## Homo sapiens Zinc finger protein 148 (ZNF148) (entries 1 to 209 of 418)

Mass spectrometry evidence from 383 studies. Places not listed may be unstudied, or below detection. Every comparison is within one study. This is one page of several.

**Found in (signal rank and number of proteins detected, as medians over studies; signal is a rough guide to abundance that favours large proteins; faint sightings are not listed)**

kidney tubules: #680 of 5000 (1 study)
D283 Med cells: #1600 of 9600 (1 study)
RC-K8 cells: #1600 of 7800 (1 study)
KBM-7 cells: #1700 of 7500 (1 study)
BT-20 cells: #1700 of 8100 (1 study)
KYSE-270 cells: #1900 of 8300 (1 study)
JJN-3 cells: #1900 of 8400 (1 study)
PeTa cells: #1300 of 3700 (1 study)
NCI-H929 cells: #2000 of 8500 (1 study)
prostate cancer cells: #2200 of 8400 (2 studies, 1300 to 3000)
breast: #2100 of 7300 (1 study)
TIG-3 cells: #2100 of 6700 (1 study)
COR-L24 cells: #2400 of 8500 (1 study)
SU.86.86 cells: #2400 of 7900 (1 study)
H441 cells: #2400 of 7700 (2 studies, 150 to 4700)
OVCAR-3 cells: #2400 of 7300 (3 studies, 950 to 4000)
OVCAR-8 cells: #2300 of 6300 (2 studies, 2000 to 2600)
HEK293T cells (Homo sapiens with Severe acute respiratory syndrome coronavirus 2): #2100 of 5200 (1 study)
HT-1080 cells: #2700 of 8200 (3 studies, 2600 to 4000)
CD4+ T cells: #2600 of 7700 (1 study)
NCI-H1568 cells: #2600 of 7200 (1 study)
SK-OV-3 cells: #1600 of 2800 (2 studies, 590 to 2700)
WaGa cells (Homo sapiens with Merkel cell polyomavirus): #2000 of 4200 (1 study)
mammary epithelial and breast cancer cell lines: #2100 of 4300 (1 study)
TT cells: #2900 of 8100 (1 study)
stem cell-derived islets: #2200 of 4700 (1 study)
MKL-1 cells (Homo sapiens with Merkel cell polyomavirus): #2100 of 3900 (1 study)
LS180 cells: #3400 of 11000 (1 study)
hTERT RPE-1 cells: #2900 of 7800 (2 studies, 1900 to 3900)
SaOS-2 cells: #2500 of 5400 (2 studies, 1600 to 3300)
glioma stem cells: #3100 of 8500 (2 studies, 1600 to 4600)
neurons: #2500 of 5800 (1 study)
LNCaP AI cells: #2800 of 6700 (1 study)
Flp-In 293 cells: #3000 of 7700 (1 study)
Panc 10.05 cells: #2500 of 5500 (1 study)
1321N1 cells: #3500 of 11000 (1 study)
acute myeloid leukemia cells: #2200 of 4300 (1 study)
CD4+CCR6+ T cells: #2400 of 5000 (1 study)
Huh7 cells (Homo sapiens with Severe acute respiratory syndrome coronavirus 2): #3000 of 7600 (1 study)
OCI-Ly1 cells: #3100 of 7900 (1 study)
iPSC-derived retinal pigment epithelium: #3000 of 7600 (1 study)
U-937 cells: #2800 of 6500 (2 studies, 2400 to 3300)
colon organoids: #3000 of 7500 (1 study)
choroid plexus organoids: #2800 of 6300 (1 study)
CD34+ hematopoietic stem/progenitor cells: #2900 of 7000 (1 study)
293T cells: #3100 of 7600 (1 study)
THP-1 cells (Homo sapiens with Semliki Forest virus): #2500 of 4900 (1 study)
A431 cells: #3200 of 8000 (2 studies, 2700 to 3700)
293T cells (Homo sapiens with Severe acute respiratory syndrome coronavirus 2): #3100 of 7600 (1 study)
melanoma: #3100 of 7400 (2 studies, 2700 to 3500)
double-positive cells: #2700 of 5800 (1 study)
PANC-1 cells: #3200 of 7800 (3 studies, 3000 to 4200)
OCI-AML3 cells: #2400 of 4500 (2 studies, 1700 to 3100)
MOLT-4 cells: #2700 of 5600 (2 studies, 1900 to 3600)
BE(2)-C cells: #3100 of 7400 (1 study)
NALM-6 cells: #3300 of 8100 (1 study)
A-498 cells: #3200 of 7400 (1 study)
ovarian clear cell carcinoma cells: #2900 of 6100 (1 study)
SK-MEL-28 cells: #3800 of 11000 (1 study)
HPAC cells: #2900 of 6100 (1 study)
fibroblasts (Homo sapiens with Human betaherpesvirus 5): #3100 of 6900 (1 study)
naive T cells: #2700 of 5400 (1 study)
LM2 cells: #3200 of 7400 (1 study)
kidney: #3000 of 6400 (1 study)
HMC3 cells: #3400 of 8100 (2 studies, 2300 to 4400)
VCaP cells: #3200 of 7100 (1 study)
cerebral organoids: #3100 of 6800 (4 studies, 1700 to 5200)
mammary xenograft tumor (Homo sapiens with Mus musculus): #3400 of 8100 (1 study)
U2OS cells: #3100 of 6700 (11 studies, middle half 2700 to 3400)
mesangial cells: #3200 of 6800 (1 study)
SCaBER cells: #2900 of 5400 (1 study)
cancer cell lines: #3300 of 6900 (2 studies, 3000 to 3500)
T-ALL cells: #3400 of 7500 (1 study)
SNU-C5 cells (Homo sapiens with Escherichia coli): #3700 of 9100 (1 study)
HK-2 cells (Homo sapiens with Severe acute respiratory syndrome coronavirus 2): #2600 of 4300 (1 study)
GAMG cells: #3300 of 7000 (2 studies, 3000 to 3600)
LS1034 cells: #3500 of 7900 (1 study)
SUM159PT cells: #3200 of 6400 (1 study)
Merkel cell carcinoma xenograft tumor (Homo sapiens with Mus musculus): #4100 of 11000 (1 study)
MIA PaCa-2 cells: #3300 of 6800 (5 studies, 3000 to 4000)
OV231 cells: #3400 of 7200 (1 study)
pericytes (Homo sapiens with Severe acute respiratory syndrome coronavirus 2): #3200 of 6500 (1 study)
PEO1 cells: #3200 of 6300 (1 study)
colon cancer cells: #3100 of 6100 (1 study)
HCCLM3 cells: #3000 of 5800 (1 study)
fibroblasts (Homo sapiens with Murine respirovirus): #3400 of 7300 (1 study)
SNU-C5 cells: #3600 of 8000 (1 study)
BeWo b30 cells: #2500 of 4000 (1 study)
colorectal tumor: #3600 of 8000 (2 studies, 2200 to 5100)
gastric cancer cell lines: #3500 of 7500 (1 study)
pancreatic cancer cells: #3400 of 7000 (2 studies, 3300 to 3500)
neuroblastoma cells: #2500 of 3800 (1 study)
THP-1 cells: #3200 of 6200 (6 studies, 2300 to 3900)
fibroblasts: #3500 of 7300 (3 studies, 3400 to 3500)
Kasumi-1 cells: #2700 of 4500 (2 studies, 1800 to 3600)
IMR-90 cells: #3500 of 7500 (1 study)
RKO cells: #3400 of 7000 (5 studies, 2600 to 4900)
MDA-MB-468 cells: #3400 of 6700 (3 studies, 2200 to 3500)
22Rv1 cells: #2900 of 5100 (4 studies, 2700 to 3500)
HEL92.1.7 cells: #3200 of 5800 (1 study)
QH cells: #2500 of 3500 (1 study)
SW480 cells: #3700 of 7900 (5 studies, 1600 to 4800)
pericytes (Homo sapiens with Human immunodeficiency virus 1 with Severe acute respiratory syndrome coronavirus 2): #3400 of 6500 (1 study)
HEK293T cells: #3600 of 7200 (15 studies, middle half 2800 to 4700)
medulloblastoma tumor: #3800 of 8300 (1 study)
AMO-1 cells: #3000 of 5300 (1 study)
SET-2 cells: #3200 of 5900 (1 study)
diffuse intrinsic pontine glioma cells: #2700 of 4100 (1 study)
mesenchymal stem cells: #3500 of 6900 (2 studies)
cortical organoids: #3300 of 6100 (1 study)
lung: #4200 of 9800 (2 studies, 3800 to 4500)
cervical squamous cell carcinoma cells: #3400 of 6300 (1 study)
iPSC-derived neural cells: #3900 of 8300 (1 study)
K029A cells: #3400 of 6300 (1 study)
OCI-AML2 cells: #2800 of 4400 (2 studies, 1900 to 3800)
NB4 cells: #3300 of 6000 (1 study)
Jurkat cells: #3600 of 7000 (10 studies, middle half 3200 to 4000)
giant cell tumor of bone cells: #3600 of 7000 (1 study)
intermediate monocytes: #2700 of 4100 (1 study)
MCF-7 cells: #3600 of 7200 (15 studies, middle half 2700 to 4200)
BT-549 cells: #3600 of 7200 (2 studies, 3400 to 3900)
iPSC-derived neuronal cells: #3700 of 7600 (1 study)
SKOV3-IP1 cells: #3400 of 6300 (1 study)
OVSAHO cells: #3100 of 5000 (1 study)
SIG-M5 cells: #3300 of 5800 (1 study)
A375 cells: #3700 of 7400 (6 studies, 3100 to 5300)
SCC13 cells: #2900 of 4400 (1 study)
HFFF-TERT fibroblasts (Homo sapiens with Human betaherpesvirus 5): #3700 of 7000 (2 studies, 2100 to 5200)
neural progenitor cells: #3600 of 6700 (2 studies, 2900 to 4300)
UM-UC-3 cells: #3200 of 5200 (1 study)
HaCaT cells: #4000 of 8400 (3 studies, 3400 to 5000)
PNT1A cells: #3200 of 5300 (1 study)
KG-1a cells: #3400 of 6000 (1 study)
RS4;11 cells: #3400 of 5800 (1 study)
medulloblastoma: #3900 of 7700 (2 studies, 3800 to 4000)
A549 cells (Homo sapiens with Influenza A virus): #4100 of 8800 (2 studies, 2000 to 6300)
SK-N-BE(2) cells: #3600 of 6600 (2 studies, 3300 to 3900)
KMS-34 cells: #3000 of 4700 (1 study)
A549-hACE2 cells: #3600 of 6700 (1 study)
KM12 cells: #2900 of 4300 (1 study)
BLM cells: #3900 of 7700 (1 study)
Calu-3 cells: #3900 of 7400 (2 studies, 3600 to 4100)
EOL-1 cells: #3400 of 5900 (1 study)
DAOY cells: #3800 of 7000 (1 study)
OE33 cells: #3300 of 5500 (1 study)
A549-hACE2 cells (Homo sapiens with Severe acute respiratory syndrome coronavirus 2): #3700 of 6700 (1 study)
MM.1S cells: #3800 of 7000 (3 studies, 3600 to 4500)
Hs 578T cells: #3400 of 5600 (2 studies, 3300 to 3500)
PL-21 cells: #3400 of 5700 (1 study)
Ishikawa cells: #3700 of 6800 (1 study)
HEK293 cells: #3900 of 7300 (18 studies, middle half 3300 to 4600)
colorectal cancer organoids: #3600 of 6300 (2 studies, 3000 to 4300)
stem cell-derived cerebral organoids: #3400 of 5600 (1 study)
ARPE-19 cells: #4200 of 8300 (1 study)
SD-1 cells: #3500 of 5700 (1 study)
NIH:OVCAR-3 cells: #3200 of 4900 (1 study)
ML-2 cells: #3500 of 5800 (1 study)
Calu-3 cells (Homo sapiens with Severe acute respiratory syndrome coronavirus 2): #4000 of 7400 (3 studies, 3400 to 4200)
SK-MEL-147 cells: #4200 of 8000 (1 study)
A549 cells: #4200 of 7900 (9 studies, middle half 3600 to 5000)
WM239A cells: #3900 of 7200 (1 study)
ME-1 cells: #3600 of 5800 (1 study)
GP2d cells: #3700 of 6200 (1 study)
dermal fibroblasts: #3700 of 6200 (2 studies, 3600 to 3800)
HLE-B3 cells: #3200 of 4600 (1 study)
pericytes: #3800 of 6500 (1 study)
osteosarcoma cells: #4000 of 7100 (1 study)
cultured cancer cells: #4300 of 8300 (1 study)
SW620 cells: #4000 of 7200 (2 studies, 3700 to 4300)
AML cells: #3700 of 6000 (1 study)
NCI-H1975 cells: #4200 of 7900 (1 study)
Flp-In T-REx 293 cells: #4400 of 8300 (1 study)
bone marrow mesenchymal stem cells: #4000 of 7100 (1 study)
LNCaP cells: #3900 of 6700 (3 studies, 3100 to 4600)
SK-N-BE(2) cells (Homo sapiens with Human alphaherpesvirus 3): #3600 of 5600 (1 study)
HCT116 cells: #3900 of 6700 (13 studies, middle half 2900 to 4400)
PLB-985 cells: #3700 of 5900 (1 study)
Huh7 cells: #4200 of 7600 (7 studies, 3000 to 4900)
MD55A3 cells: #4200 of 7700 (1 study)
MOLM-13 cells: #4200 of 7600 (2 studies, 3800 to 4600)
HAP1 cells: #4100 of 7200 (7 studies, 2300 to 5500)
NCI-H660 cells: #4700 of 9500 (1 study)
peripheral blood mononuclear cells: #3700 of 5900 (3 studies, 3000 to 3700)
breast tumor: #3400 of 4900 (1 study)
DLD-1 cells: #4600 of 8900 (3 studies, 4300 to 4700)
LPS141 cells: #4400 of 8200 (1 study)
N/TERT-1 keratinocytes: #4000 of 6900 (1 study)
telencephalic organoids: #3700 of 5900 (1 study)
HepG2 cells: #4300 of 7800 (7 studies, 3000 to 5900)
MM6 cells: #3800 of 5900 (1 study)
Caco-2 cells: #4200 of 7400 (1 study)
1BR3-hTERT cells: #4200 of 7400 (1 study)
HFFF-TERT fibroblasts (Homo sapiens with human cytomegalovirus): #3700 of 5800 (1 study)
U-87 MG cells: #4400 of 7900 (2 studies, 3800 to 5000)
cancer-associated fibroblasts: #4000 of 6700 (2 studies, 3900 to 4200)
proximal tubular epithelial cells: #3900 of 6400 (1 study)
kidney tubulointerstitium: #4100 of 6800 (1 study)
MCF7 and T47D cells: #4300 of 7400 (1 study)
mobilized peripheral blood CD34+ cells: #4500 of 8300 (1 study)
osteoblasts: #4200 of 7100 (1 study)
Caco-2 cells (Homo sapiens with Severe acute respiratory syndrome coronavirus 2): #4300 of 7400 (1 study)
SW1463 cells: #4600 of 8600 (1 study)
Mono-Mac-6 cells: #3900 of 6000 (1 study)
SKM-1 cells: #3900 of 6000 (1 study)
SW1990 cells: #4200 of 7000 (1 study)
SH-SY5Y cells: #4600 of 8400 (9 studies, middle half 3800 to 5200)
Huh7 cells (Homo sapiens with SARS coronavirus): #4100 of 6500 (1 study)
KG-1 cells: #3900 of 6000 (1 study)
CD8+ CAR-T cells: #4100 of 6400 (1 study)